ZNF623 – Zinc finger protein 623 in Homo sapiens

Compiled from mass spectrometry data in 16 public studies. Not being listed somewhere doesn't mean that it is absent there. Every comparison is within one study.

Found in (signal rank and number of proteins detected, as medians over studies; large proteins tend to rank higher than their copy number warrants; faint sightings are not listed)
* blastocyst [#1300 of 5800 (1 study)]
* SH-SY5Y cells [#5000 of 8600 (2 studies, 4500 to 5500)]
* Mast97 cells [#5200 of 8700 (1 study)]
* MAST109 cells [#5400 of 8700 (1 study)]
* KCNR cells [#5500 of 8700 (1 study)]
* induced pluripotent stem cells [#5300 of 7900 (1 study)]
* Merkel cell carcinoma xenograft tumor (Homo sapiens with Mus musculus) [#6200 of 11000 (1 study)]
* SEM cells [#5600 of 8100 (1 study)]
* embryoid bodies [#6600 of 9500 (1 study)]

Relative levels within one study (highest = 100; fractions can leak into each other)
* haematopoietic and lymphoid cancer cell lines 100, ovary cancer cell lines 74, upper aerodigestive tract cancer cell lines 69, soft tissue cancer cell lines 65, down to thyroid cancer cells 32
* HCC1569 cells 100, HCC1187 cells 71, BT-549 cells 68, HCC1937 cells 64, down to HCC1954 cells 39

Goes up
* Torin vs DMSO — cultured human cells (FamC set) — 1.7x (n=4)
* doxycycline-induced SPG7 E409Q vs uninduced (DMSO) — human HEK cells with inducible His-tagged SPG7 — 2x (n=5)
* EZH2 inhibitor vs DMSO — human OCI-Ly18 diffuse large B cell lymphoma cells — quantified only in EZH2 inhibitor (n=4)

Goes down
* iPSC-derived endothelial cells (day 21) vs undifferentiated iPSCs — human iPSC-derived endothelial cells vs human induced pluripotent stem cells — quantified only in iPSC (n=3)
* PROTAC 43 pretreatment vs DMSO pretreatment, both followed by a1dj (10 nM, 2 h) — human MV4-11 leukemia cells — 1.9x (n=4)

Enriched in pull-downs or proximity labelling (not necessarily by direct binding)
* His6-Max pull-down vs His6-GFP control pull-down — His6-tagged bait pull-downs on m-IMAC columns from human MCF-7 cell lysate — 5.5x (n=3, technical repeats)

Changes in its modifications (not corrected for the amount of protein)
* S71 phosphorylation (O75123): additional 10% serum (10 min) vs untreated — human SU-DHL-4 cells — 97x lower (n=4)